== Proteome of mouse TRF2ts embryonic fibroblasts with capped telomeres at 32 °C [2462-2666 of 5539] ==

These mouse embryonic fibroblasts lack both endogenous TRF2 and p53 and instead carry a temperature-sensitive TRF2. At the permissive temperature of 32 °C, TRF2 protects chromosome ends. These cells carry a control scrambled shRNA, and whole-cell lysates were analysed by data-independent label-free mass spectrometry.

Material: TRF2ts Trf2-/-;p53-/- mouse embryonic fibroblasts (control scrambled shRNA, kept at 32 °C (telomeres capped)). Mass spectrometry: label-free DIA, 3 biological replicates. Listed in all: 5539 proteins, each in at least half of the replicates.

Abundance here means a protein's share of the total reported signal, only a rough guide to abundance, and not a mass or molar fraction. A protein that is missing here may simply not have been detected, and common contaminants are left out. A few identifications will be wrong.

symbol	name	share (ppm)
Hectd1	E3 ubiquitin-protein ligase HECTD1	34
Vps26b	Vacuolar protein sorting-associated protein 26B	34
Asap1	Arf-GAP with SH3 domain, ANK repeat and PH domain-containing protein 1	34
Wdr82	WD repeat-containing protein 82	34
Ap3d1	AP-3 complex subunit delta-1	34
Snap29	Synaptosomal-associated protein 29	34
Mphosph10	U3 small nucleolar ribonucleoprotein protein MPP10	34
Rwdd1	RWD domain-containing protein 1	34
Opa1	Dynamin-like GTPase OPA1, mitochondrial	34
Prkar2a	cAMP-dependent protein kinase type II-alpha regulatory subunit	34
Maea	E3 ubiquitin-protein transferase MAEA	34
Mrpl21	Large ribosomal subunit protein bL21m	34
Smg9	Nonsense-mediated mRNA decay factor SMG9	34
Dctpp1	dCTP pyrophosphatase 1	34
Ykt6	Synaptobrevin homolog YKT6	34
Aurkb	Aurora kinase B	34
Mtch2	Mitochondrial carrier homolog 2	34
Pak1	Serine/threonine-protein kinase PAK 1	34
Pmvk	Phosphomevalonate kinase	33
Brd4	Bromodomain-containing protein 4	33
Med15	Mediator of RNA polymerase II transcription subunit 15	33
Commd6	COMM domain-containing protein 6	33
Cggbp1	CGG triplet repeat-binding protein 1	33
Uba5	Ubiquitin-like modifier-activating enzyme 5	33
Fkbp5	Peptidyl-prolyl cis-trans isomerase FKBP5	33
Adat3	Probable inactive tRNA-specific adenosine deaminase-like protein 3	33
Nom1	Nucleolar MIF4G domain-containing protein 1	33
Myo1e	Unconventional myosin-Ie	33
Exosc2	Exosome complex component RRP4	33
Vps29	Vacuolar protein sorting-associated protein 29	33
Afg3l1	Mitochondrial inner membrane m-AAA protease component AFG3L1	33
Sqor	Sulfide:quinone oxidoreductase, mitochondrial	33
Sem1	26S proteasome complex subunit SEM1	33
Prkaa1	5'-AMP-activated protein kinase catalytic subunit alpha-1	33
Mocs2	Molybdopterin synthase sulfur carrier subunit	33
Kctd5	BTB/POZ domain-containing protein KCTD5	33
Dgat1	Diacylglycerol O-acyltransferase 1	33
Gdi1	Rab GDP dissociation inhibitor alpha	33
Zdhhc20	Palmitoyltransferase ZDHHC20	33
Itgav	Integrin alpha-V	33
Ostf1	Osteoclast-stimulating factor 1	33
Gstm5	Glutathione S-transferase Mu 5	33
Haus5	HAUS augmin-like complex subunit 5	33
Wdr33	pre-mRNA 3' end processing protein WDR33	33
Rpp40	Ribonuclease P protein subunit p40	33
Jund	Transcription factor JunD	33
Ube2f	NEDD8-conjugating enzyme UBE2F	33
Osbpl3	Oxysterol-binding protein-related protein 3	33
Rbbp6	E3 ubiquitin-protein ligase RBBP6	33
Preb	Guanine nucleotide-exchange factor SEC12	33
Tsnax	Translin-associated protein X	33
Phactr4	Phosphatase and actin regulator 4	33
Swap70	Switch-associated protein 70	33
Nol6	Nucleolar protein 6	33
Larp4b	La-related protein 4B	33
Setd7	Histone-lysine N-methyltransferase SETD7	33
Wiz	Protein Wiz	33
Palm	Paralemmin-1	33
Hook2	Protein Hook homolog 2	33
Praf2	PRA1 family protein 2	33
Ppp2r1b	Serine/threonine-protein phosphatase 2A 65 kDa regulatory subunit A beta isoform	33
Mpst	3-mercaptopyruvate sulfurtransferase	33
Tigar	Fructose-2,6-bisphosphatase TIGAR	33
Mrpl2	Large ribosomal subunit protein uL2m	32
Ube4b	Ubiquitin conjugation factor E4 B	32
Lats1	Serine/threonine-protein kinase LATS1	32
Ubl7	Ubiquitin-like protein 7	32
Kif22	Kinesin-like protein KIF22	32
Dpp9	Dipeptidyl peptidase 9	32
Exoc7	Exocyst complex component 7	32
Mia3	Transport and Golgi organization protein 1 homolog	32
Ash2l	Set1/Ash2 histone methyltransferase complex subunit ASH2	32
Cbx1	Chromobox protein homolog 1	32
Mob4	MOB-like protein phocein	32
Isy1	Pre-mRNA-splicing factor ISY1 homolog	32
Aldh16a1	Aldehyde dehydrogenase family 16 member A1	32
Slain2	SLAIN motif-containing protein 2	32
Maff	Transcription factor MafF	32
Cenpv	Centromere protein V	32
Tmem209	Transmembrane protein 209	32
Tollip	Toll-interacting protein	32
Stt3a	Dolichyl-diphosphooligosaccharide--protein glycosyltransferase subunit STT3A	32
Ppfibp1	Liprin-beta-1	32
Ccdc43	Coiled-coil domain-containing protein 43	32
Knstrn	Small kinetochore-associated protein	32
Mrpl57	Large ribosomal subunit protein mL63	32
Trim25	E3 ubiquitin/ISG15 ligase TRIM25	32
Cwc22	Pre-mRNA-splicing factor CWC22 homolog	32
Unc119	Protein unc-119 homolog A	32
Ankle2	Ankyrin repeat and LEM domain-containing protein 2	32
Tbk1	Serine/threonine-protein kinase TBK1	32
Glipr2	Golgi-associated plant pathogenesis-related protein 1	32
Snf8	Vacuolar-sorting protein SNF8	32
Usp8	Ubiquitin carboxyl-terminal hydrolase 8	32
Derl1	Derlin-1	32
Rpia	Ribose-5-phosphate isomerase	32
Klc2	Kinesin light chain 2	32
Coa3	Cytochrome c oxidase assembly factor 3 homolog, mitochondrial	32
Tomm5	Mitochondrial import receptor subunit TOM5 homolog	32
Sec24a	Protein transport protein Sec24A	32
Dda1	DET1- and DDB1-associated protein 1	32
Rabggtb	Geranylgeranyl transferase type-2 subunit beta	32
Tceal9	Transcription elongation factor A protein-like 9	32
Arfgap3	ADP-ribosylation factor GTPase-activating protein 3	32
Mnat1	CDK-activating kinase assembly factor MAT1	32
Casc3	Protein CASC3	32
Tjap1	Tight junction-associated protein 1	32
Sod2	Superoxide dismutase [Mn], mitochondrial	32
P3h2	Prolyl 3-hydroxylase 2	31
Rpp30	Ribonuclease P protein subunit p30	31
Galnt2	Polypeptide N-acetylgalactosaminyltransferase 2	31
Stat6	Signal transducer and transcription activator 6	31
Trmt6	tRNA (adenine(58)-N(1))-methyltransferase non-catalytic subunit TRM6	31
Pcid2	PCI domain-containing protein 2	31
Arid1a	AT-rich interactive domain-containing protein 1A	31
Hmox1	Heme oxygenase 1	31
Dnajc24	DnaJ homolog subfamily C member 24	31
Kifc1	Kinesin-like protein KIFC1	31
Ylpm1	YLP motif-containing protein 1	31
Elp1	Elongator complex protein 1	31
Mvb12a	Multivesicular body subunit 12A	31
Fbxo6	F-box only protein 6	31
Gpx4	Phospholipid hydroperoxide glutathione peroxidase GPX4	31
Fam177a1	Protein FAM177A1	31
Plcg1	1-phosphatidylinositol 4,5-bisphosphate phosphodiesterase gamma-1	31
Gmfb	Glia maturation factor beta	31
Map2k7	Dual specificity mitogen-activated protein kinase kinase 7	31
H2-D1	H-2 class I histocompatibility antigen, D-B alpha chain	31
Obsl1	Obscurin-like protein 1	31
Gcfc2	Intron Large complex component GCFC2	31
Lamc1	Laminin subunit gamma-1	31
Pdxk	Pyridoxal kinase	31
Tiprl	TIP41-like protein	31
Apbb1ip	Amyloid beta A4 precursor protein-binding family B member 1-interacting protein	31
Cpe	Carboxypeptidase E	31
Rab5a	Ras-related protein Rab-5A	31
Pafah1b2	Platelet-activating factor acetylhydrolase IB subunit alpha2	31
Cnpy3	Protein canopy homolog 3	31
Snapin	SNARE-associated protein Snapin	30
Ccdc22	Coiled-coil domain-containing protein 22	30
Cmss1	Protein CMSS1	30
Dhodh	Dihydroorotate dehydrogenase (quinone), mitochondrial	30
Efhd2	EF-hand domain-containing protein D2	30
Arid2	AT-rich interactive domain-containing protein 2	30
Zfpl1	Zinc finger protein-like 1	30
Ppif	Peptidyl-prolyl cis-trans isomerase F, mitochondrial	30
Prkacb	cAMP-dependent protein kinase catalytic subunit beta	30
Pkn1	Serine/threonine-protein kinase N1	30
Fads3	Fatty acid desaturase 3	30
Dctn4	Dynactin subunit 4	30
Med29	Mediator of RNA polymerase II transcription subunit 29	30
Med30	Mediator of RNA polymerase II transcription subunit 30	30
Mast4	Microtubule-associated serine/threonine-protein kinase 4	30
Tcf20	Transcription factor 20	30
Prkcd	Protein kinase C delta type	30
Prmt6	Protein arginine N-methyltransferase 6	30
Qrich1	Transcriptional regulator QRICH1	30
Rhog	Rho-related GTP-binding protein RhoG	30
Nelfa	Negative elongation factor A	30
Ccn2	CCN family member 2	30
Cers5	Ceramide synthase 5	30
Rbm10	RNA-binding protein 10	30
Axl	Tyrosine-protein kinase receptor UFO	30
Gstm2	Glutathione S-transferase Mu 2	30
Parn	Poly(A)-specific ribonuclease PARN	30
C1d	Nuclear nucleic acid-binding protein C1D	30
Nsdhl	Sterol-4-alpha-carboxylate 3-dehydrogenase, decarboxylating	30
Acsf2	Medium-chain acyl-CoA ligase ACSF2, mitochondrial	30
Fkbp7	Peptidyl-prolyl cis-trans isomerase FKBP7	30
Baiap2	BAR/IMD domain-containing adapter protein 2	30
Rab8b	Ras-related protein Rab-8B	30
Kat7	Histone acetyltransferase KAT7	30
Ap1m1	AP-1 complex subunit mu-1	30
Pola1	DNA polymerase alpha catalytic subunit	30
Cyc1	Cytochrome c1, heme protein, mitochondrial	30
Plin4	Perilipin-4	30
Hmmr	Hyaluronan mediated motility receptor	30
Ndc1	Nucleoporin NDC1	30
Nusap1	Nucleolar and spindle-associated protein 1	30
Ifrd1	Interferon-related developmental regulator 1	30
Nampt	Nicotinamide phosphoribosyltransferase	30
Shc1	SHC-transforming protein 1	30
Dusp3	Dual specificity protein phosphatase 3	30
Ppp1r8	Nuclear inhibitor of protein phosphatase 1	30
Abcb10	ATP-binding cassette sub-family B member 10, mitochondrial	30
Pola2	DNA polymerase alpha subunit B	30
Tmem106b	Transmembrane protein 106B	29
Spin1	Spindlin-1	29
Tradd	Tumor necrosis factor receptor type 1-associated DEATH domain protein	29
Nrp2	Neuropilin-2	29
Jak1	Tyrosine-protein kinase JAK1	29
Ssr1	Translocon-associated protein subunit alpha	29
Kct2	Keratinocyte-associated transmembrane protein 2	29
Dennd4c	DENN domain-containing protein 4C	29
Rbm42	RNA-binding protein 42	29
Gadd45gip1	Large ribosomal subunit protein mL64	29
Aar2	Protein AAR2 homolog	29
Kif20b	Kinesin-like protein KIF20B	29
Otud7b	OTU domain-containing protein 7B	29
Riok1	Serine/threonine-protein kinase RIO1	29
Clptm1	Putative lipid scramblase CLPTM1	29
Dock1	Dedicator of cytokinesis protein 1	29
Nfat5	Nuclear factor of activated T-cells 5	29
Use1	Vesicle transport protein USE1	29
Enah	Protein enabled homolog	29